**Plasmodium falciparum gametocytes lacking GID2 compared with wild type (rows 1–195 of 780)**

GID2 is the RING-domain subunit that provides the ubiquitin ligase activity of the GID/CTLH complex. Plasmodium falciparum parasites with GID2 deleted were induced to form gametocytes in human red blood cells, and whole-cell lysates were compared with wild type. Deleting complex components halts gametocyte maturation.

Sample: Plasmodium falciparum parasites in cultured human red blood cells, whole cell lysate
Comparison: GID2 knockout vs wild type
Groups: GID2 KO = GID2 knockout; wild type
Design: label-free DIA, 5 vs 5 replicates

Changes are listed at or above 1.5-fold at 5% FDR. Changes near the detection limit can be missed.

Of 4216 proteins compared, 351 were higher and 429 lower in “GID2 KO” than in “wild type”.

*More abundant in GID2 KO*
PF3D7_1428400 (WD and tetratricopeptide repeats protein 1, putative): 3.8x, q=0.001; PF3D7_1323000 ((3R)-hydroxymyristoyl-[acyl-carrier-protein] dehydratase): 3.7x, q=2e-05; PF3D7_1446400 (Pyruvate dehydrogenase E1 component subunit beta): 3.6x, q=0.02; PF3D7_1141300 (PH domain-containing protein): 3.6x, q=5e-10; PF3D7_1461800 (Uncharacterized protein): 3.6x, q=4e-09; PF3D7_1345600 (Inner membrane complex protein): 3.5x, q=1e-08; PF3D7_1005100 (U3 small nucleolar RNA-associated protein 25, putative): 3.4x, q=2e-06; PF3D7_0612200 (Leucine-rich repeat protein): 3.4x, q=6e-08; PF3D7_1034300 (Thioredoxin-like associated protein 2, putative): 3.3x, q=0.03; PF3D7_0525000 (Zinc finger protein, putative): 3.3x, q=2e-05; PF3D7_0314700 (RING finger protein RNF1): 3.1x, q=2e-08; PF3D7_0813000 (Uncharacterized protein): 3x, q=5e-09; PF3D7_1227600 (Uncharacterized protein): 3x, q=7e-08; PF3D7_0406500 (NYN domain-containing protein, putative): 2.9x, q=1e-08; PF3D7_1362700 (Uncharacterized protein): 2.8x, q=1e-09.
PF3D7_1471600 (Uncharacterized protein): 2.8x, q=0.003; PF3D7_0312900 (Uncharacterized protein): 2.7x, q=1e-06; PF3D7_1227700 (Uncharacterized protein): 2.7x, q=3e-09; PF3D7_0616200 (Kinetochore protein NDC80, putative): 2.7x, q=5e-07; PF3D7_1224000 (GTP cyclohydrolase 1): 2.6x, q=2e-07; PF3D7_0410500 (Uncharacterized protein): 2.6x, q=3e-05; PF3D7_0622000 (Transmembrane protein): 2.6x, q=0.002; PF3D7_1334400 (MSP7-like protein): 2.6x, q=0.003; PF3D7_0616500 (TRAP-like protein): 2.6x, q=4e-06; PF3D7_1134200 (Ribosomal RNA-processing protein 12-like conserved domain-containing protein): 2.6x, q=7e-08; PF3D7_1467600 (Uncharacterized protein): 2.5x, q=2e-08; PF3D7_1445200 (ATP-dependent RNA helicase MAK5, putative): 2.4x, q=5e-08; PF3D7_1237600 (Periodic tryptophan protein 1, putative): 2.4x, q=7e-07; PF3D7_1334600 (MSP7-like protein): 2.4x, q=3e-06; PF3D7_0629600 (RNA-binding protein, putative): 2.4x, q=3e-06.
PF3D7_0515400 (Uncharacterized protein): 2.4x, q=0.0005; PF3D7_0203700 (Protein MAK16, putative): 2.4x, q=1e-05; PF3D7_0822700 (Thrombospondin-related protein 1, putative): 2.4x, q=0.002; PF3D7_1405800 (Ribosome biogenesis protein BOP1 homolog): 2.4x, q=9e-08; PF3D7_0316500 (Kinetochore protein NUF2, putative): 2.4x, q=2e-08; PF3D7_0927200 (Zinc finger protein, putative): 2.3x, q=1e-07; PF3D7_1454100 (tRNA-intron lyase): 2.3x, q=0.02; PF3D7_0823500 (Inner membrane complex protein 1i, putative): 2.3x, q=1e-07; PF3D7_1456000 (AP2 domain transcription factor, putative): 2.3x, q=0.001; PF3D7_0207900 (Serine repeat antigen 2): 2.3x, q=0.04; PF3D7_0621400 (Inner membrane complex protein 1j, putative): 2.3x, q=8e-06; PF3D7_1315300 (Uncharacterized protein): 2.3x, q=2e-06; PF3D7_0806100 (Uncharacterized protein): 2.3x, q=0.0003; PF3D7_1019100 (Uncharacterized protein): 2.3x, q=0.007; PF3D7_0805700 (Serine/threonine protein kinase, FIKK family): 2.3x, q=2e-07.
MCA3 (Metacaspase-3): 2.3x, q=9e-08; PF3D7_1031300 (SAE2 domain-containing protein): 2.3x, q=2e-06; PF3D7_0907500 (Stripes inner membrane complex protein): 2.3x, q=3e-07; PF3D7_1323900 (Protein BCP1, putative): 2.3x, q=8e-05; PF3D7_1210300 (Proteasome assembly chaperone 4): 2.3x, q=0.003; PF3D7_1473700 (Nucleoporin NUP116/NSP116, putative): 2.3x, q=3e-08; PF3D7_1131600 (Kelch domain-containing protein, putative): 2.3x, q=3e-08; PF3D7_1475800 (Uncharacterized protein): 2.3x, q=0.0001; PF3D7_0630500 (Ribosome biogenesis protein YTM1, putative): 2.2x, q=6e-06; PF3D7_0215200 (Uncharacterized protein): 2.2x, q=0.0002; PF3D7_0729100 (Allantoicase): 2.2x, q=2e-08; PF3D7_0405500 (Uncharacterized protein): 2.2x, q=4e-05; ARG (Arginase): 2.2x, q=2e-06; PF3D7_1339800 (Mitotic-spindle organizing protein 1, putative): 2.2x, q=0.009; PF3D7_0321500 (Peptidase, putative): 2.2x, q=4e-07.
PF3D7_0307700 (Uncharacterized protein): 2.2x, q=3e-07; PF3D7_1438800 (OST-HTH associated domain protein, putative): 2.2x, q=6e-07; PF3D7_0420600 (Uncharacterized protein): 2.2x, q=2e-07; PF3D7_1134600 (Zinc finger protein, putative): 2.2x, q=8e-07; PF3D7_1028300 (rRNA-processing protein EBP2, putative): 2.2x, q=5e-06; PF3D7_1416600 (Uncharacterized protein): 2.2x, q=3e-07; PF3D7_1358100 (Sas10 domain-containing protein, putative): 2.2x, q=5e-06; PF3D7_1117900 (Uncharacterized protein): 2.1x, q=3e-08; PF3D7_1432900 (SF-assemblin, putative): 2.1x, q=7e-08; PF3D7_1025000 (EF-hand calcium-binding domain-containing protein, putative): 2.1x, q=1e-06; PF3D7_0708600 (Inner membrane complex protein 1d, putative): 2.1x, q=0.02; PF3D7_1225300 (PIN domain-containing protein): 2.1x, q=0.007; PF3D7_0524800 (Ubiquitin fusion degradation protein 1, putative): 2.1x, q=1e-05; PF3D7_1004500 (Uncharacterized protein): 2.1x, q=6e-07; PF3D7_0919900 (Regulator of chromosome condensation-PP1-interacting protein): 2.1x, q=1e-06.
PF3D7_1369300 (Uncharacterized protein): 2.1x, q=0.04; PF3D7_1470300 (Uncharacterized protein): 2.1x, q=0.004; PF3D7_1345900 (Kinetochore protein SPC25): 2.1x, q=1e-06; PF3D7_1460500 (Uncharacterized protein): 2.1x, q=7e-08; PF3D7_0723800 (NE-rich protein): 2.1x, q=3e-07; PF3D7_0401900 (Acyl-CoA synthetase): 2.1x, q=0.009; PF3D7_1449500 (AP2 domain transcription factor AP2-O5, putative): 2.1x, q=9e-06; PF3D7_0935400 (Gametocyte development protein 1): 2.1x, q=1e-05; PF3D7_1372100 (PRESAN domain-containing protein): 2.1x, q=6e-08; PF3D7_0819100 (BRIX domain, putative): 2.1x, q=8e-05; PF3D7_1203100 (Uncharacterized protein): 2.1x, q=0.03; PF3D7_1447800 (Calponin homology domain-containing protein, putative): 2.1x, q=7e-08.

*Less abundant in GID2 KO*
PF3D7_1007100 (Roadblock/LC7 domain-containing protein, putative): 19x, q=6e-07; PF3D7_1404200 (Uncharacterized protein): 12x, q=1e-08; PF3D7_0609500 (VWFA domain-containing protein): 8.5x, q=1e-08; PF3D7_1139500.1 (AAA family ATPase, putative): 7.9x, q=3e-06; PF3D7_1307400 (Uncharacterized protein): 7x, q=8e-05; PF3D7_0729800 (Dynein light chain, putative): 6.9x, q=0.0004; PF3D7_1417800 (DNA replication licensing factor MCM2): 6.8x, q=9e-11; PF3D7_1023100 (Dynein heavy chain, putative): 6.7x, q=6e-10; PF11_0240 (Dynein heavy chain-like protein 2): 6.6x, q=6e-10; PF3D7_0728600 (RING zinc finger protein, putative): 6.5x, q=1e-08; PF3D7_1457800 (Uncharacterized protein): 6.5x, q=8e-07; PF3D7_1354000 (Uncharacterized protein): 6x, q=1e-05; PF3D7_1355100 (DNA helicase): 6x, q=8e-10; PF3D7_1464300 (Uncharacterized protein): 6x, q=7e-05; MCM7 (DNA replication licensing factor MCM7): 5.7x, q=4e-10; PF3D7_1211700 (DNA helicase): 5.6x, q=1e-09.
PF3D7_0905300 (Dynein heavy chain, putative): 5.5x, q=3e-10; PF3D7_1250100 (Osmiophilic body protein G377): 5.5x, q=4e-10; PF3D7_1317100 (DNA helicase): 5.4x, q=2e-09; PF3D7_0527000 (DNA replication licensing factor MCM3, putative): 5.4x, q=6e-10; PF3D7_0523500 (Dynein light chain Tctex-type, putative): 5.3x, q=0.0006; PF3D7_1330500 (CTLH domain-containing protein, putative): 5.2x, q=1e-07; PF3D7_1220000 (Zinc finger protein, putative): 4.9x, q=8e-09; AKLP2 (Inactive adenylate kinase): 4.9x, q=2e-07; PF3D7_0323800 (Uncharacterized protein): 4.9x, q=5e-09; PF3D7_1114000 (Dynein light chain Tctex-type, putative): 4.7x, q=4e-06; PF3D7_0706700 (DNA mismatch repair protein MSH2, putative): 4.6x, q=7e-06; PF3D7_0913800 (Uncharacterized protein): 4.5x, q=6e-06; ENO (Enolase): 4.4x, q=3e-08; PF3D7_0417000 (Uncharacterized protein): 4.4x, q=2e-07; PF3D7_1328600 (Uncharacterized protein): 4.4x, q=0.002; PF3D7_1215800 (Radial spoke head protein 9, putative): 4.2x, q=2e-06.
PF3D7_0510000 (Uncharacterized protein): 4.2x, q=2e-07; PF3D7_0922000 (Dynein intermediate chain, putative): 4x, q=2e-07; PF3D7_0515600 (HTH OST-type domain-containing protein): 4x, q=4e-10; PF3D7_0322800 (Uncharacterized protein): 4x, q=0.0009; PF3D7_0305800 (P-loop containing nucleoside triphosphate hydrolase, putative): 3.9x, q=5e-09; tlp1 (Thioredoxin-like protein): 3.9x, q=7e-06; PF3D7_1202300 (Dynein heavy chain, putative): 3.9x, q=2e-05; PF3D7_1122600 (CFAP65-like ninth Ig-like domain-containing protein): 3.9x, q=0.0003; PF3D7_0825100 (Ankyrin-repeat protein, putative): 3.8x, q=4e-07; PF3D7_0204400 (Dynein light chain): 3.8x, q=0.01; PF3D7_0931600 (Cilia- and flagella-associated protein 299): 3.8x, q=2e-06; PF3D7_0109100 (LCCL domain-containing protein): 3.8x, q=4e-10; PF3D7_1433200 (Uncharacterized protein): 3.8x, q=4e-05; PF3D7_0513700 (Secreted ookinete protein, putative): 3.8x, q=4e-09; PF3D7_1128200 (Multiprotein-bridging factor 1, putative): 3.8x, q=5e-08; PF3D7_1358400 (Uncharacterized protein): 3.7x, q=2e-08.
PF3D7_1425500 (RIIa domain-containing protein): 3.7x, q=1e-05; PF3D7_1432400 (Leucine-rich repeat protein): 3.7x, q=1e-08; PFS47 (Female gametocyte surface protein P47): 3.7x, q=1e-08; PF3D7_1475500 (LCCL domain-containing protein): 3.6x, q=4e-10; PF3D7_1435300 (Glutamate synthase): 3.6x, q=8e-10; PF3D7_1128300 (ATP-dependent 6-phosphofructokinase): 3.6x, q=8e-10; PF3D7_1411000.1 (Uncharacterized protein): 3.6x, q=0.004; PF3D7_0315700 (Uncharacterized protein): 3.6x, q=6e-07; PF3D7_1422900 (14-3-3 protein, putative): 3.5x, q=0.02; PF3D7_0605600 (Nucleoside diphosphate kinase, putative): 3.5x, q=1e-07; PF3D7_1214800 (Uncharacterized protein): 3.5x, q=6e-06; PF3D7_1104600 (Radial spoke head protein, putative): 3.4x, q=2e-07; PF3D7_0605400 (Calcium-binding protein, putative): 3.4x, q=9e-07; PF3D7_0205300 (Uncharacterized protein): 3.4x, q=5e-06; PF3D7_1104500 (WD repeat-containing protein, putative): 3.4x, q=2e-06; PF3D7_0624900 (GAS8-like protein, putative): 3.4x, q=7e-08.
PF3D7_0103800 (Actin-related protein): 3.4x, q=1e-06; PF3D7_1455800 (LCCL domain-containing protein): 3.3x, q=2e-09; PF3D7_1121400 (WD repeat-containing protein, putative): 3.3x, q=3e-06; PF3D7_0615500 (Cdc2-related protein kinase 5): 3.3x, q=2e-07; PF3D7_1146500 (Leucine-rich repeat protein): 3.3x, q=8e-07; PF3D7_0713500 (Uncharacterized protein): 3.3x, q=0.01; PF3D7_0110700 (Chromatin assembly factor 1 protein WD40 domain, putative): 3.2x, q=1e-06; PF3D7_1123200 (Leucine-rich repeat protein): 3.2x, q=3e-07; PF3D7_1205600 (Tetratricopeptide repeat protein, putative): 3.2x, q=2e-08; PF3D7_1235800 (Peptidase_M14 domain-containing protein): 3.2x, q=1e-07; PF3D7_1465600 (Plasmepsin 8): 3.2x, q=4e-07; PF3D7_0631000 (Tetratricopeptide repeat protein, putative): 3.1x, q=4e-07; PF3D7_1010400 (MORN repeat protein, putative): 3.1x, q=0.0001; PF3D7_0307900 (Uncharacterized protein): 3.1x, q=6e-08; PF3D7_1426300 (Dynein intermediate chain, putative): 3.1x, q=1e-08; PF3D7_1407000 (LCCL/lectin adhesive-like protein 1): 3.1x, q=8e-10.
PF3D7_0419000 (Uncharacterized protein): 3.1x, q=2e-05; PF3D7_1024800 (Exported protein 3): 3.1x, q=2e-09; PF3D7_0531100 (Uncharacterized protein): 3.1x, q=0.0003; PF3D7_1403500 (Dynein light chain, putative): 3.1x, q=5e-07; PF3D7_1237300 (Leucine-rich repeat protein): 3x, q=2e-06; PF3D7_1403400 (NYD-SP28_assoc domain-containing protein): 3x, q=3e-07; PF3D7_1451600 (LCCL domain-containing protein): 3x, q=3e-09.

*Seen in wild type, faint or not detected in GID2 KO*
PF3D7_0204000 (Condensin-2 complex subunit H2, putative): 5/5 replicates; PF3D7_1448200 (Condensin-2 complex subunit G2, putative): 5/5 replicates; PF3D7_0508400 (DUF667 domain-containing protein): 5/5 replicates; PF3D7_1137600 (Uncharacterized protein): 5/5 replicates; PF3D7_1141500 (Uncharacterized protein): 5/5 replicates; PF3D7_1335500 (DNA replication complex GINS protein, putative): 5/5 replicates; PF3D7_1032200 (Uncharacterized protein): 5/5 replicates; PF3D7_1147100 (Dynein light chain, putative): 5/5 replicates; PF3D7_0620600 (Uncharacterized protein): 5/5 replicates; PF3D7_1018100 (Uncharacterized protein): 5/5 replicates; PF3D7_1326200 (Uncharacterized protein): 5/5 replicates; PF3D7_1468000 (Uncharacterized protein): 5/5 replicates; PF3D7_0930000 (Procollagen lysine 5-dioxygenase, putative): 5/5 replicates; PF3D7_0820600 (Uncharacterized protein): 5/5 replicates; PF3D7_0728500 (EF-hand domain-containing protein): 5/5 replicates; PF3D7_0806600 (Kinesin-like protein, putative): 4/5 replicates; PF3D7_1475700 (Tubulin epsilon chain, putative): 4/5 replicates.
PF3D7_0933800 (Delta-tubulin): 4/5 replicates; PF3D7_0818500 (Zinc finger protein, putative): 4/5 replicates; PF3D7_0929500 (Calponin-homology (CH) domain-containing protein): 4/5 replicates; PF3D7_0205000 (Uncharacterized protein): 4/5 replicates.

Dynein heavy and light chains, a roadblock/LC7 protein, MCM replication helicases and the female osmiophilic body protein G377 are among the most reduced proteins, pointing to a loss of male and female gamete programs. Several ribosome biogenesis factors (UTP25, MAK5, a PWP1 homologue, a Sas10 domain protein) are higher in the knockout. Because development stalls, part of the difference may reflect a shift in the mix of stages rather than direct targets of the ligase.